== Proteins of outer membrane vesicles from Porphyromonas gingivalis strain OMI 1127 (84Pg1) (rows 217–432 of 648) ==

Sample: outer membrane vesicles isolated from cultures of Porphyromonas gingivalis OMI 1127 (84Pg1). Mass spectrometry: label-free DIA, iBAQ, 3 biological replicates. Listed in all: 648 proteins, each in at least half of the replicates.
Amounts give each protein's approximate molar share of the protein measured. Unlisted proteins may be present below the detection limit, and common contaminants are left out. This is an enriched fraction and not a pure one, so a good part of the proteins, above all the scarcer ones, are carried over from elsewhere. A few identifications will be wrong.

• rnfB (Ion-translocating oxidoreductase complex subunit B) [A0AAE9XEJ5]  180 ppm
• NY149_10960 (Uncharacterized protein) [A0AAF0BD52]  180 ppm
• NY149_08955 (Nucleoside recognition domain-containing protein) [A0AAE9XDV3]  180 ppm
• mscL (Large-conductance mechanosensitive channel) [A0A134DP55]  180 ppm
• gldM (Gliding motility protein GldM) [A0AAF0BE42]  170 ppm
• NY149_00025 (Metallophosphoesterase) [A0AAE9XAU9]  170 ppm
• NY149_03530 (Rieske domain-containing protein) [A0AAE9XC72]  170 ppm
• NY149_06890 (Transglycosylase domain-containing protein) [A0AAE9X4V7]  170 ppm
• lepB (Signal peptidase I) [A0AAE9X9M1]  170 ppm
• NY149_00875 (Alkaline phosphatase family protein) [A0AAE9XGK8]  170 ppm
• NY149_08935 (HU family DNA-binding protein) [A0AAE9X914]  160 ppm
• NY149_09430 (Zinc ABC transporter substrate-binding protein) [A0AAE9X5T6]  160 ppm
• NY149_03430 (Tetratricopeptide repeat protein) [A0AAE9XB19]  160 ppm
• porP (Type IX secretion system membrane protein PorP) [A0AAE9X5G1]  160 ppm
• ef-tu (Elongation factor Tu) [Q9R420]  160 ppm
• sprA (Cell surface protein SprA) [A0AAE9X5F6]  160 ppm
• NY149_11300 (Alpha-2-macroglobulin family protein) [A0AAE9X6P3]  150 ppm
• NY149_01725 (Rhodanese-like domain-containing protein) [A0AAF0BDW9]  150 ppm
• NY149_07345 (4-hydroxyphenylacetate 3-hydroxylase family protein) [A0AAE9X5L9]  150 ppm
• NY149_10995 (TolC family protein) [A0AAE9XEJ1]  140 ppm
• NY149_11125 (Efflux RND transporter periplasmic adaptor subunit) [A0A1R4AFK1]  140 ppm
• NY149_01835 (DUF481 domain-containing protein) [A0AAE9X7E1]  140 ppm
• NY149_10280 (Lipoprotein) [A0AAF0BD14]  140 ppm
• NY149_04925 (Gliding motility-associated C-terminal domain-containing protein) [A0AAE9X890]  140 ppm
• sppA (Signal peptide peptidase SppA) [A0AAE9X9M4]  140 ppm
• NY149_02180 (Succinate dehydrogenase/fumarate reductase iron-sulfur subunit) [A0A1R4DRM9]  140 ppm
• NY149_04630 (NCS2 family nucleobase:cation symporter) [A0A254N415]  140 ppm
• NY149_07995 (Efflux RND transporter periplasmic adaptor subunit) [A0AAF0BBC4]  140 ppm
• NY149_01715 (TonB-dependent receptor) [A0AAE9X6T0]  140 ppm
• NY149_03575 (L-lactate permease) [A0AAF0BDT3]  140 ppm
• NY149_04695 (DUF4369 domain-containing protein) [A0AAE9XG98]  130 ppm
• NY149_03410 (ABC transporter substrate-binding protein) [A0AAF0BDS1]  130 ppm
• NY149_00060 (beta-N-acetylhexosaminidase) [A0AAF0BDN1]  120 ppm
• NY149_09200 (DUF4199 domain-containing protein) [A0AAE9XA48]  120 ppm
• NY149_08135 (Alkaline phosphatase family protein) [A0AAE9X8R1]  120 ppm
• NY149_04870 (N-acetylmuramoyl-L-alanine amidase) [A0AAF0B967]  120 ppm
• NY149_01360 (UPF0056 membrane protein) [A0AAF0B8H7]  120 ppm
• NY149_01230 (DUF805 domain-containing protein) [A0AAE9XFS1]  120 ppm
• NY149_08500 (Carbonic anhydrase family protein) [A0AAF0BBH6]  120 ppm
• NY149_05255 (Tetratricopeptide repeat protein) [A0AAE9X8C8]  120 ppm
• serC (Phosphoserine aminotransferase) [A0AAE9XCA8]  120 ppm
• fda (Fructose-bisphosphate aldolase class 1) [A0AAF0BEJ1]  120 ppm
• yidC (Membrane protein insertase YidC) [A0AAF0B7T2]  120 ppm
• psd (Phosphatidylserine decarboxylase proenzyme) [A0A134DQ12]  120 ppm
• NY149_08225 (DUF389 domain-containing protein) [A0AAE9XDM0]  120 ppm
• NY149_00675 (DUF5103 domain-containing protein) [A0AAE9X6N0]  110 ppm
• NY149_05485 (Cytochrome ubiquinol oxidase subunit I) [A0AAE9XBS2]  110 ppm
• NY149_00445 (DUF2723 domain-containing protein) [A0AAF0B8C2]  110 ppm
• nqrE (Na(+)-translocating NADH-quinone reductase subunit E) [A0A134DRH2]  110 ppm
• NY149_09295 (Peptidoglycan-binding domain-containing protein) [A0A2D2P334]  110 ppm
• NY149_01755 (Uncharacterized protein) [A0AAE9X7D1]  110 ppm
• ptk1 (non-specific protein-tyrosine kinase) [A0AAE9X8V5]  100 ppm
• NY149_05145 (BamA/TamA family outer membrane protein) [A0AAE9XH28]  100 ppm
• NY149_00655 (BamA/TamA family outer membrane protein) [A0AAE9X6E2]  100 ppm
• rseP (Zinc metalloprotease) [A0AAE9X627]  100 ppm
• NY149_02210 (Sodium ion-translocating decarboxylase subunit beta) [A0AAF0BDK1]  100 ppm
• NY149_05580 (Uncharacterized protein) [A0A2D2MY11]  100 ppm
• NY149_07330 (DUF5106 domain-containing protein) [A0AAE9X512]  99 ppm
• NY149_07990 (Efflux RND transporter permease subunit) [A0AAF0B7S8]  98 ppm
• NY149_02135 (DNA translocase FtsK 4TM domain-containing protein) [A0AAF0BDJ5]  97 ppm
• NY149_03285 (LPS assembly protein LptD) [A0AAE9X7Q2]  97 ppm
• NY149_02660 (TonB-dependent receptor) [A0AAE9X7P6]  97 ppm
• NY149_05020 (ABC transporter ATP-binding protein) [A0AAE9XCP2]  93 ppm
• NY149_02190 (Propionyl-CoA carboxylase beta chain) [A0A134DPY2]  91 ppm
• NY149_03370 (Chromosome segregation protein SMC) [A0AAE9XFV1]  89 ppm
• NY149_02490 (Superoxide dismutase) [A0AAE9XFI2]  89 ppm
• NY149_01395 (DUF1343 domain-containing protein) [A0AAE9XE79]  88 ppm
• NY149_10350 (Alpha-L-fucosidase) [A0AAF0BEA2]  88 ppm
• NY149_05440 (Uncharacterized protein) [A0A134DLQ2]  87 ppm
• NY149_02205 (Biotin/lipoyl-binding protein) [A0A1R4AES4]  87 ppm
• NY149_09620 (DUF3943 domain-containing protein) [A0AAE9X5J5]  85 ppm
• NY149_00440 (Polysaccharide deacetylase family protein) [A0A134DRF5]  85 ppm
• yajC (Sec translocon accessory complex subunit YajC) [A0AAF0B7U1]  79 ppm
• NY149_00225 (ATP-binding cassette domain-containing protein) [A0AAE9XE07]  79 ppm
• NY149_05295 (ABC transporter ATP-binding protein) [A0AAF0BFE0]  77 ppm
• NY149_07180 (PASTA domain-containing protein) [A0AAF0B7N2]  75 ppm
• NY149_09870 (Mechanosensitive ion channel) [A0AAF0BBS2]  73 ppm
• NY149_02075 (4Fe-4S binding protein) [A0AAE9X771]  73 ppm
• NY149_07450 (ABC transporter substrate-binding protein) [A0AAF0BCI5]  71 ppm
• NY149_03820 (Branched-chain-amino-acid aminotransferase) [A0AAF0BEF0]  71 ppm
• NY149_03620 (proton-translocating NAD(P)(+) transhydrogenase) [A0A1R4AFC3]  70 ppm
• NY149_08330 (RsiV family protein) [A0AAF0BD39]  69 ppm
• NY149_03605 (Lipid A deacylase) [A0AAE9X7T5]  68 ppm
• NY149_07805 (Cell division protein FtsQ) [A0AAE9X9Q1]  67 ppm
• NY149_05025 (ABC transporter permease) [A0AAE9X8X7]  67 ppm
• NY149_04860 (Lipoprotein) [A0AAE9X8V9]  67 ppm
• NY149_01940 (ABC transporter permease) [A0AAE9X7F1]  66 ppm
• NY149_10485 (DUF4835 family protein) [A0AAE9X6M3]  66 ppm
• NY149_09950 (AI-2E family transporter) [A0AAF0BED8]  65 ppm
• NY149_07365 (Aldehyde dehydrogenase family protein) [A0A134DQ97]  65 ppm
• NY149_00950 (DUF5683 domain-containing protein) [A0AAE9XB57]  65 ppm
• fusA (Elongation factor G) [A0AAE9X5V9]  64 ppm
• NY149_06635 (Conjugal transfer protein TraO) [A0A2D2N5L8]  64 ppm
• NY149_02065 (DUF3316 domain-containing protein) [A0AAE9XAI8]  63 ppm
• NY149_08420 (Oligopeptide transporter, OPT family) [A0AAF0BD45]  63 ppm
• NY149_06925 (DUF5686 family protein) [A0AAF0B7M0]  62 ppm
• NY149_02455 (Cobaltochelatase subunit CobN) [A0AAE9X750]  61 ppm
• lgt (Phosphatidylglycerol--prolipoprotein diacylglyceryl transferase) [A0AAF0BB49]  61 ppm
• pckA (Phosphoenolpyruvate carboxykinase (ATP)) [A0AAE9XEE3]  61 ppm
• NY149_07360 (4-hydroxybutyrate dehydrogenase) [A0A134DQ89]  58 ppm
• NY149_09370 (Membrane protease subunit) [A0A254MRS6]  58 ppm
• NY149_04145 (Aminopeptidase P family protein) [A0AAE9X880]  58 ppm
• rplA (Large ribosomal subunit protein uL1) [A0A1R4DSE2]  58 ppm
• NY149_10245 (Uncharacterized protein) [A0AAE9XAG6]  57 ppm
• nhaA (Na(+)/H(+) antiporter NhaA) [A0AAE9X9I9]  57 ppm
• NY149_01270 (Formate/nitrite transporter family protein) [A0AAE9X7E3]  57 ppm
• NY149_09855 (T9SS type A sorting domain-containing protein) [A0AAE9X5N6]  56 ppm
• NY149_00190 (beta-N-acetylhexosaminidase) [A0AAE9XER1]  55 ppm
• NY149_04370 (3-keto-5-aminohexanoate cleavage protein) [A0AAE9X822]  55 ppm
• NY149_09735 (4Fe-4S binding protein) [A0A134DNT6]  55 ppm
• NY149_05335 (NCS2 family permease) [A0AAE9XA90]  54 ppm
• NY149_09980 (Tetratricopeptide repeat protein) [A0AAE9X5P4]  54 ppm
• NY149_10740 (YfhO family protein) [A0AAE9XEG3]  54 ppm
• NY149_09715 (2-oxoacid:acceptor oxidoreductase family protein) [A0A134DNS9]  53 ppm
• gldL (Gliding motility protein GldL) [A0AAF0BGS9]  53 ppm
• NY149_03265 (Transporter) [A0AAE9XGL8]  51 ppm
• NY149_00945 (Transglycosylase SLT domain-containing protein) [A0AAE9XEZ8]  51 ppm
• NY149_11285 (Tetratricopeptide repeat protein) [A0AAE9XAT3]  50 ppm
• NY149_02175 (succinate dehydrogenase) [A0AAE9XA05]  49 ppm
• NY149_04905 (Phosphoethanolamine transferase) [A0AAE9X802]  49 ppm
• NY149_08430 (Carboxypeptidase-like regulatory domain-containing protein) [A0AAF0BCP4]  49 ppm
• NY149_04365 (Hotdog fold domain-containing protein) [A0AAE9X9Z9]  49 ppm
• glyA (Serine hydroxymethyltransferase) [A0A134DN08]  49 ppm
• NY149_07010 (DUF2891 domain-containing protein) [A0AAF0B7M3]  48 ppm
• NY149_11315 (NAD(P)-dependent oxidoreductase) [A0AAF0BDM3]  46 ppm
• NY149_09730 (3-methyl-2-oxobutanoate dehydrogenase subunit VorB) [A0AAE9XEQ5]  46 ppm
• ftsH (ATP-dependent zinc metalloprotease FtsH) [A0AAE9XE55]  46 ppm
• NY149_04935 (ABC transporter permease) [A0A134DM33]  46 ppm
• NY149_09685 (V-type ATP synthase subunit B) [A0A1R4DUW6]  46 ppm
• NY149_04840 (C2 family cysteine protease) [A0AAE9XA47]  46 ppm
• NY149_10470 (RidA family protein) [A0AAE9XCU5]  46 ppm
• NY149_08885 (Metallophosphoesterase family protein) [A0AAE9X645]  46 ppm
• NY149_08600 (Choice-of-anchor J domain-containing protein) [A0AAE9XEC5]  45 ppm
• NY149_10365 (Patatin-like phospholipase family protein) [A0AAE9X5U4]  45 ppm
• NY149_08275 (Outer membrane protein beta-barrel domain-containing protein) [A0AAE9X527]  44 ppm
• NY149_09865 (Tetratricopeptide repeat protein) [A0AAF0B822]  44 ppm
• NY149_04825 (OmpA family protein) [A0AAE9X7Z1]  44 ppm
• dacB (D-alanyl-D-alanine carboxypeptidase/D-alanyl-D-alanine-endopeptidase) [A0AAE9X8K3]  43 ppm
• ftcD (glutamate formimidoyltransferase) [A0A254MT13]  42 ppm
• NY149_01470 (Oxaloacetate decarboxylase) [A0AAE9XE90]  41 ppm
• NY149_07600 (TonB family protein) [A0AAF0BDV8]  41 ppm
• NY149_10985 (Family 10 glycosylhydrolase) [A0AAE9X8B0]  40 ppm
• NY149_01415 (S41 family peptidase) [A0AAE9XF54]  40 ppm
• NY149_10900 (Uncharacterized protein) [A0A134DNU2]  40 ppm
• NY149_10660 (Sulfate exporter family transporter) [A0AAE9XEF1]  40 ppm
• NY149_07655 (DoxX family protein) [A0AAE9X4V8]  39 ppm
• NY149_02535 (Cell division protein FtsX) [A0AAE9XG78]  39 ppm
• atpA (V-type ATP synthase alpha chain) [A0A254MUU5]  38 ppm
• NY149_07610 (MotA/TolQ/ExbB proton channel family protein) [A0A134DQ59]  38 ppm
• NY149_04315 (Uncharacterized protein) [A0AAE9X897]  38 ppm
• NY149_04430 (3-hydroxybutyryl-CoA dehydrogenase) [A0AAE9XF92]  38 ppm
• NY149_09670 (ATP synthase subunit E) [A0AAE9X999]  36 ppm
• NY149_09720 (Thiamine pyrophosphate-dependent enzyme) [A0AAF0BE64]  36 ppm
• NY149_02085 (Secreted protein) [A0AAE9XBK6]  35 ppm
• NY149_03300 (Endonuclease/exonuclease/phosphatase family protein) [A0AAE9X8C6]  33 ppm
• NY149_01575 (N-acetyltransferase) [A0A134DNP7]  33 ppm
• NY149_07840 (Penicillin-binding protein) [A0AAF0BCK8]  32 ppm
• NY149_01215 (Rubrerythrin) [A0AAF0BDT9]  32 ppm
• NY149_08005 (Cytosol non-specific dipeptidase) [A0A134DMP1]  32 ppm
• NY149_04105 (DUF3467 domain-containing protein) [A0A134DNY8]  32 ppm
• trxA (Thioredoxin) [A0A134DMY3]  32 ppm
• NY149_06750 (Outer membrane beta-barrel protein) [A0AAF0B7L4]  32 ppm
• NY149_08475 (2-oxoacid:ferredoxin oxidoreductase subunit beta) [A0AAF0BEQ7]  31 ppm
• NY149_10865 (DUF4369 domain-containing protein) [A0AAF0BED1]  30 ppm
• NY149_02320 (SH3 domain-containing protein) [A0AAE9X7A4]  30 ppm
• NY149_08130 (DUF4105 domain-containing protein) [A0AAE9XCG4]  30 ppm
• NY149_11070 (Ig-like domain-containing domain) [A0AAE9X8C0]  30 ppm
• NY149_02140 (TlpA disulfide reductase family protein) [A0AAE9XG28]  30 ppm
• NY149_03865 (3-phosphoglycerate dehydrogenase) [A0A134DMQ4]  29 ppm
• NY149_04375 (Zinc-binding dehydrogenase) [A0AAE9X8N8]  29 ppm
• NY149_00160 (beta-mannosidase) [A0AAE9XFA9]  28 ppm
• NY149_03290 (Rhomboid family intramembrane serine protease) [A0AAE9XDZ0]  28 ppm
• NY149_05235 (YihY/virulence factor BrkB family protein) [A0AAE9X844]  28 ppm
• NY149_02325 (BatD family protein) [A0AAE9XFG5]  28 ppm
• NY149_01325 (DUF6108 family protein) [A0AAE9XA96]  28 ppm
• fabD (Malonyl CoA-acyl carrier protein transacylase) [A0AAE9X6R0]  27 ppm
• NY149_08880 (Uncharacterized protein) [A0AAE9XA14]  27 ppm, seen in 2 of 3
• NY149_00690 (Transglutaminase-like domain-containing protein) [A0AAE9XAJ3]  26 ppm
• NY149_11420 (Carboxypeptidase-like regulatory domain-containing protein) [A0AAF0BD72]  26 ppm
• NY149_01735 (GH92 family glycosyl hydrolase) [A0AAE9X721]  26 ppm
• pta (Phosphate acetyltransferase) [A0AAE9XA07]  25 ppm
• uppP (Undecaprenyl-diphosphatase) [A0AAF0BEY5]  25 ppm
• NY149_04675 (Sugar transferase) [A0AAE9XBG5]  25 ppm
• NY149_08480 (2-oxoacid:acceptor oxidoreductase subunit alpha) [A0AAE9X5Z9]  24 ppm
• msrB (Multifunctional fusion protein) [A0AAE9X6Z4]  24 ppm
• NY149_07405 (TolC family protein) [A0AAE9X520]  24 ppm
• NY149_04420 (Electron transfer flavoprotein subunit alpha) [A0AAE9XGV3]  24 ppm
• NY149_03275 (Cation diffusion facilitator family transporter) [A0AAE9XAZ6]  24 ppm
• NY149_11000 (Efflux RND transporter permease subunit) [A0AAE9XAQ6]  24 ppm
• trxB (Thioredoxin reductase) [A0AAE9X9A9]  24 ppm
• NY149_02355 (MoxR family ATPase) [A0AAF0BE49]  23 ppm
• NY149_11115 (ABC transporter permease) [A0AAE9X9A3]  23 ppm
• NY149_08585 (OstA-like protein) [A0AAF0BD89]  23 ppm
• nqrD (Na(+)-translocating NADH-quinone reductase subunit D) [A0AAE9XAP1]  23 ppm
• NY149_09970 (Malate dehydrogenase) [A0AAF0BCZ3]  22 ppm
• NY149_05505 (Beta-galactosidase) [A0AAE9XCV1]  22 ppm
• NY149_10425 (Uncharacterized protein) [A0AAF0BEA7]  21 ppm
• NY149_01945 (ABC transporter permease) [A0AAF0B8P5]  21 ppm
• ackA (Acetate kinase) [A0AAE9XBD2]  21 ppm
• NY149_08250 (YbbR-like domain-containing protein) [A0AAF0BBF9]  21 ppm
• NY149_07890 (Dipeptidase) [A0AAE9X4Y2]  20 ppm
• NY149_04445 (DUF3108 domain-containing protein) [A0AAE9X831]  20 ppm
• NY149_03595 (NfeD family protein) [A0AAE9XB38]  20 ppm
• NY149_04290 (SGNH/GDSL hydrolase family protein) [A0AAE9X811]  20 ppm
• nqrF (Na(+)-translocating NADH-quinone reductase subunit F) [A0AAE9X6U6]  20 ppm
• NY149_07705 (Lipoprotein) [A0AAE9X8M1]  20 ppm
• NY149_07985 (Transcriptional regulator) [A0AAE9XFZ0]  20 ppm
• NY149_00860 (Outer membrane beta-barrel protein) [A0AAE9XEY7]  20 ppm
• dnaK (Chaperone protein DnaK) [A0AAF0BCW0]  20 ppm
• NY149_03305 (Tryptophanase) [A0AAE9X7Y6]  19 ppm
• lspA (Lipoprotein signal peptidase) [A0A134DRK0]  19 ppm
• NY149_11120 (ABC transporter permease) [A0AAF0BEE6]  19 ppm
• purH (Bifunctional purine biosynthesis protein PurH) [A0AAF0BEB8]  19 ppm
• NY149_08800 (Transporter substrate-binding domain-containing protein) [A0AAE9XJN8]  19 ppm
• NY149_03445 (Glycerol-3-phosphate dehydrogenase) [A0AAE9XFW0]  19 ppm
• NY149_10510 (S41 family peptidase) [A0AAF0BEB2]  19 ppm